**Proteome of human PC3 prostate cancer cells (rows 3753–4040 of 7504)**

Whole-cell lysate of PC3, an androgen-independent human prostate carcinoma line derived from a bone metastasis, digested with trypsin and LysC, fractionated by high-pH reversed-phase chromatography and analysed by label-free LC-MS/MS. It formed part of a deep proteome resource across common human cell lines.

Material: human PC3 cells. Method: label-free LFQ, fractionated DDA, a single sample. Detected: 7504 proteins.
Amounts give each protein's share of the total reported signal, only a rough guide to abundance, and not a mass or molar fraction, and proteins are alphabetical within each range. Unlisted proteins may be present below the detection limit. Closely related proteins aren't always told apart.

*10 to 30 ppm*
gene	name
AAR2	Protein AAR2 homolog
ABHD16A	Phosphatidylserine lipase ABHD16A
ABHD17B	Alpha/beta hydrolase domain-containing protein 17B
ABHD6	Monoacylglycerol lipase ABHD6
ADAM15	Disintegrin and metalloproteinase domain-containing protein 15
ADAM9	Disintegrin and metalloproteinase domain-containing protein 9
AFG2B	ATPase family gene 2 protein homolog B
AGPAT3	1-acyl-sn-glycerol-3-phosphate acyltransferase gamma
AKR1D1	Aldo-keto reductase family 1 member D1
ALG13	UDP-N-acetylglucosamine transferase subunit ALG13
ALG5	Dolichyl-phosphate beta-glucosyltransferase
ANKRD50	Ankyrin repeat domain-containing protein 50
ARHGAP27	Rho GTPase-activating protein 27
ARID2	AT-rich interactive domain-containing protein 2
ARL2	ADP-ribosylation factor-like protein 2
ARMC10	Armadillo repeat-containing protein 10
ARRB1	Beta-arrestin-1
ASCC2	Activating signal cointegrator 1 complex subunit 2
ASF1B	Histone chaperone ASF1B
ATE1	Arginyl-tRNA--protein transferase 1
ATG2B	Autophagy-related protein 2 homolog B
ATP6V0A2	V-type proton ATPase 116 kDa subunit a 2
ATPAF1	ATP synthase mitochondrial F1 complex assembly factor 1
AVL9	Late secretory pathway protein AVL9 homolog
BAD	Bcl2-associated agonist of cell death
BCS1L	Mitochondrial chaperone BCS1
BLM	RecQ-like DNA helicase BLM
BRAP	BRCA1-associated protein
BRD3	Bromodomain-containing protein 3
BRD8	Bromodomain-containing protein 8
BTAF1	TATA-binding protein-associated factor 172
C5orf22	UPF0489 protein C5orf22
CARS2	Probable cysteine--tRNA ligase, mitochondrial
CCNDBP1	Cyclin-D1-binding protein 1
CCNY	Cyclin-Y
CD55	Complement decay-accelerating factor
CDK16	Cyclin-dependent kinase 16
CEP290	Centrosomal protein of 290 kDa
CETN2	Centrin-2
CHID1	Chitinase domain-containing protein 1
CHM	Rab proteins geranylgeranyltransferase component A 1
CHML	Rab proteins geranylgeranyltransferase component A 2
CIC	Protein capicua homolog
CKS2	Cyclin-dependent kinases regulatory subunit 2
CLU	Clusterin
COMMD10	COMM domain-containing protein 10
COMMD3-BMI1	Polycomb complex protein BMI-1
COMMD9	COMM domain-containing protein 9
CPVL	Probable serine carboxypeptidase CPVL
CRYBG3	Very large A-kinase anchor protein
CYBC1	Cytochrome b-245 chaperone 1
D7RF68	non-specific serine/threonine protein kinase
DDT3	D-dopachrome tautomerase 3
DEF6	Differentially expressed in FDCP 6 homolog
DHODH	Dihydroorotate dehydrogenase (quinone), mitochondrial
DHRS3	Short-chain dehydrogenase/reductase 3
DIAPH3	Protein diaphanous homolog 3
DKFZp667P103	Splicing regulatory glutamine/lysine-rich protein 1
DKK1	Dickkopf-related protein 1
DLG3	Disks large homolog 3
DLGAP4	Disks large-associated protein 4
DNAH1	Dynein axonemal heavy chain 1
DNM1	Dynamin-1
DPF2	Zinc finger protein ubi-d4
DUSP12	Dual specificity protein phosphatase 12
DYRK1A	Dual specificity tyrosine-phosphorylation-regulated kinase 1A
ECSIT	Evolutionarily conserved signaling intermediate in Toll pathway, mitochondrial
EHBP1	EH domain-binding protein 1
EHMT2	Histone-lysine N-methyltransferase EHMT2
EIF1AD	Probable RNA-binding protein EIF1AD
ELOA	Elongin-A
ELP3	Elongator complex protein 3
EML1	Echinoderm microtubule-associated protein-like 1
ERLEC1	Endoplasmic reticulum lectin 1
EXOSC2	Exosome complex component RRP4
FAF1	FAS-associated factor 1
FAM118B	Protein FAM118B
FAM120C	Constitutive coactivator of PPAR-gamma-like protein 2
FAM210A	Protein FAM210A
FAR1	Fatty acyl-CoA reductase 1
FBXL18	F-box/LRR-repeat protein 18
FIBP	Acidic fibroblast growth factor intracellular-binding protein
FKBP14	Peptidyl-prolyl cis-trans isomerase FKBP14
FOXA1	Hepatocyte nuclear factor 3-alpha
FRG1	Protein FRG1
FTSJ1	tRNA (cytidine(32)/guanosine(34)-2'-O)-methyltransferase
FUNDC2	FUN14 domain-containing protein 2
GABARAPL2	Gamma-aminobutyric acid receptor-associated protein-like 2
GADD45GIP1	Large ribosomal subunit protein mL64
GALK2	N-acetylgalactosamine kinase
GALNT6	Polypeptide N-acetylgalactosaminyltransferase 6
GALNT7	N-acetylgalactosaminyltransferase 7
GAPD	glyceraldehyde-3-phosphate dehydrogenase (phosphorylating)
GATD1	Glutamine amidotransferase-like class 1 domain-containing protein 1
GCA	Grancalcin
GCDH	Glutaryl-CoA dehydrogenase, mitochondrial
GK/GK3	Glycerol kinase
GNB1L	Guanine nucleotide-binding protein subunit beta-like protein 1
GNL3L	Guanine nucleotide-binding protein-like 3-like protein
GNPAT	Dihydroxyacetone phosphate acyltransferase
GNPTG	N-acetylglucosamine-1-phosphotransferase subunit gamma
GOLPH3	Golgi phosphoprotein 3
GOSR1	Golgi SNAP receptor complex member 1
GOSR2	Golgi SNAP receptor complex member 2
GPAA1	GPI-anchor transamidase component GPAA1
GPR89B/GPR89A	Golgi pH regulator B
GSTT1	Glutathione S-transferase theta-1
GTF2E2	Transcription initiation factor IIE subunit beta
GTPBP3	5-taurinomethyluridine-[tRNA] synthase subunit GTPB3, mitochondrial
HDAC6	Protein deacetylase HDAC6
HEATR5B	HEAT repeat-containing protein 5B
HECTD3	E3 ubiquitin-protein ligase HECTD3
HELLS	Lymphoid-specific helicase
HELZ2	3'-5' exoribonuclease HELZ2
HMGCL	Hydroxymethylglutaryl-CoA lyase, mitochondrial
HOXB13	Homeobox protein Hox-B13
HS2ST1	Heparan sulfate 2-O-sulfotransferase 1
HSD17B11	Estradiol 17-beta-dehydrogenase 11
IGFBP4	Insulin-like growth factor-binding protein 4
INTS5	Integrator complex subunit 5
IQSEC1	IQ motif and SEC7 domain-containing protein 1
ITM2C	Integral membrane protein 2C
JUN	Transcription factor Jun
K7EQZ3	Kunitz-type protease inhibitor 2
KCNMA1	Calcium-activated potassium channel subunit alpha-1
KHDC4	KH homology domain-containing protein 4
KIAA1143	Uncharacterized protein KIAA1143
KIF13B	Kinesin-like protein KIF13B
KLC4	Kinesin light chain 4
LACTB	Serine beta-lactamase-like protein LACTB, mitochondrial
LCMT1	Leucine carboxyl methyltransferase 1
LGMN	Legumain
LMF2	Lipase maturation factor 2
LSM1	U6 snRNA-associated Sm-like protein LSm1
MAGED1	Melanoma-associated antigen D1
MAP4K3	Mitogen-activated protein kinase kinase kinase kinase 3
MARCHF5	E3 ubiquitin-protein ligase MARCHF5
MB21D2	Nucleotidyltransferase MB21D2
MFN2	Mitofusin-2
MGST2	Microsomal glutathione S-transferase 2
MIEN1	Migration and invasion enhancer 1
MLH1	DNA mismatch repair protein Mlh1
MLLT1	Protein ENL
MORF4L2	Mortality factor 4-like protein 2
MRPL1	Large ribosomal subunit protein uL1m
MRPL3	Large ribosomal subunit protein uL3m
MRPL41	Large ribosomal subunit protein mL41
MRPL45	Large ribosomal subunit protein mL45
MRPS12	Small ribosomal subunit protein uS12m
MRRF	Ribosome-recycling factor, mitochondrial
MSH3	DNA mismatch repair protein Msh3
MT-CO1	Cytochrome c oxidase subunit 1
MTNAP1	Mitochondrial nucleoid-associated protein 1
NAXD	ATP-dependent (S)-NAD(P)H-hydrate dehydratase
NCAPD3	Condensin-2 complex subunit D3
NCOA7	
NDUFB6	NADH dehydrogenase [ubiquinone] 1 beta subcomplex subunit 6
NDUFS7	NADH dehydrogenase [ubiquinone] iron-sulfur protein 7, mitochondrial
NDUFV3	NADH dehydrogenase [ubiquinone] flavoprotein 3, mitochondrial
NFXL1	NF-X1-type zinc finger protein NFXL1
NGLY1	Peptide-N(4)-(N-acetyl-beta-glucosaminyl)asparagine amidase
NISCH	Nischarin
NMI	N-myc-interactor
NOP10	H/ACA ribonucleoprotein complex subunit 3
NQO2	Ribosyldihydronicotinamide dehydrogenase [quinone]
OAS2	2'-5'-oligoadenylate synthase 2
OCC1	Overexpressed in colon carcinoma 1 protein
ORC4	Origin recognition complex subunit 4
OTULIN	Ubiquitin thioesterase otulin
OXSM	3-oxoacyl-[acyl-carrier-protein] synthase, mitochondrial
PALS2	Protein PALS2
PANK2	Pantothenate kinase 2, mitochondrial
PDZD11	PDZ domain-containing protein 11
PI4KB	Phosphatidylinositol 4-kinase beta
PIGS	GPI-anchor transamidase component PIGS
PIP4K2B	Phosphatidylinositol 5-phosphate 4-kinase type-2 beta
PLCH1	1-phosphatidylinositol 4,5-bisphosphate phosphodiesterase eta-1
PLD3	5'-3' exonuclease PLD3
PLEKHA6	Pleckstrin homology domain-containing family A member 6
PLEKHF2	Pleckstrin homology domain-containing family F member 2
PLPP3	Phospholipid phosphatase 3
PLXNA2	Plexin-A2
PNMA1	Paraneoplastic antigen Ma1
POLR2K	DNA-directed RNA polymerases I, II, and III subunit RPABC4
POLR2M	DNA-directed RNA polymerase II subunit GRINL1A, isoforms 4/5
PPHLN1	Periphilin 1
PPM1B	Protein phosphatase 1B
PPP1R11	E3 ubiquitin-protein ligase PPP1R11
PPT1	Palmitoyl-protein thioesterase 1
PRCP	Lysosomal Pro-X carboxypeptidase
PROCR	Endothelial protein C receptor
PSMG3	Proteasome assembly chaperone 3
PTER	N-acetyltaurine hydrolase
PTK7	Inactive tyrosine-protein kinase 7
PUDP	Pseudouridine-5'-phosphatase
RAB12	Ras-related protein Rab-12
RABEP2	Rab GTPase-binding effector protein 2
RABL6	Rab-like protein 6
RACGAP1	Rac GTPase-activating protein 1
RASSF8	Ras association domain-containing protein 8
RBM33	RNA-binding protein 33
REPS1	RalBP1-associated Eps domain-containing protein 1
RETREG2	Reticulophagy regulator 2
REXO4	RNA exonuclease 4
RINT1	RAD50-interacting protein 1
RNASEH2B	Ribonuclease H2 subunit B
RNF123	E3 ubiquitin-protein ligase RNF123
RNF126	E3 ubiquitin-protein ligase RNF126
RPP30	Ribonuclease P protein subunit p30
RPTOR	Regulatory-associated protein of mTOR
RRP8	Ribosomal RNA-processing protein 8
RUFY2	RUN and FYVE domain-containing protein 2
RUSC1	RUN and SH3 domain containing 1
RWDD1	RWD domain-containing protein 1
SAP130	Histone deacetylase complex subunit SAP130
SCRN2	Secernin-2
SDC1	Syndecan-1
SDE2	Splicing regulator SDE2
SETD7	Histone-lysine N-methyltransferase SETD7
SH3D19	SH3 domain-containing protein 19
SH3PXD2B	SH3 and PX domain-containing protein 2B
SHC1	SHC-transforming protein 1
SHOC2	Leucine-rich repeat protein SHOC-2
SIPA1	Signal-induced proliferation-associated protein 1
SIRT1	NAD-dependent protein deacetylase sirtuin-1
SLC30A9	
SLC39A10	Zinc transporter ZIP10
SLMAP	Sarcolemmal membrane-associated protein
SMAP	Small acidic protein
SNX7	Sorting nexin-7
SOS1	Son of sevenless homolog 1
SPAG7	Sperm-associated antigen 7
SPATA20	Spermatogenesis-associated protein 20
SPATS2	Spermatogenesis-associated serine-rich protein 2
SPCS1	Signal peptidase complex subunit 1
SPG21	Maspardin
SPRYD4	SPRY domain-containing protein 4
STEAP3	Metalloreductase STEAP3
SUCO	SUN domain-containing ossification factor
SUGP1	SURP and G-patch domain-containing protein 1
SUZ12	Polycomb protein SUZ12
TAF6	Transcription initiation factor TFIID subunit 6
TAMM41	Phosphatidate cytidylyltransferase, mitochondrial
TANC2	Protein TANC2
TAOK1	Serine/threonine-protein kinase TAO1
TAP2	Antigen peptide transporter 2
TAX1BP1	Tax1-binding protein 1
TBC1D17	TBC1 domain family member 17
TBXAS1	Thromboxane-A synthase
TCEAL4	Transcription elongation factor A protein-like 4
TDRKH	Tudor and KH domain-containing protein
THG1L	Probable tRNA(His) guanylyltransferase
TIGAR	Fructose-2,6-bisphosphatase TIGAR
TMEM102	Transmembrane protein 102
TMEM245	Transmembrane protein 245
TMEM65	Transmembrane protein 65
TMEM70	Transmembrane protein 70, mitochondrial
TMTC3	Protein O-mannosyl-transferase TMTC3
TNFRSF21	Tumor necrosis factor receptor superfamily member 21
TP53BP2	Apoptosis-stimulating of p53 protein 2
TRAPPC5	Trafficking protein particle complex subunit 5
TRIOBP	TRIO and F-actin-binding protein
TRIP4	Activating signal cointegrator 1
TRPM4	Transient receptor potential cation channel subfamily M member 4
TSC22D1	TSC22 domain family protein 1
TSEN2	tRNA-splicing endonuclease subunit Sen2
TSEN34	tRNA-splicing endonuclease subunit Sen34
TTK	Dual specificity protein kinase TTK
TXNL4A	Thioredoxin-like protein 4A
UBA5	Ubiquitin-like modifier-activating enzyme 5
UBL7	Ubiquitin-like protein 7
UBP1	Upstream-binding protein 1
UCKL1	Uridine-cytidine kinase-like 1
UEVLD	Ubiquitin-conjugating enzyme E2 variant 3
UQCC1	Ubiquinol-cytochrome c reductase complex assembly factor 1
USP11	Ubiquitin carboxyl-terminal hydrolase 11
USP16	Ubiquitin carboxyl-terminal hydrolase 16
UXS1	UDP-glucuronic acid decarboxylase 1
VIRMA	Protein virilizer homolog
VKORC1	Vitamin K epoxide reductase complex subunit 1
VKORC1L1	vitamin-K-epoxide reductase (warfarin-sensitive)
WASH3P/WASH2P/WASHC1	Putative WAS protein family homolog 3
YIPF3	Protein YIPF3
YRDC	Threonylcarbamoyl-AMP synthase
ZFYVE19	Abscission/NoCut checkpoint regulator
ZMIZ1	Zinc finger MIZ domain-containing protein 1
ZNF579	Zinc finger protein 579
ZNF706	Zinc finger protein 706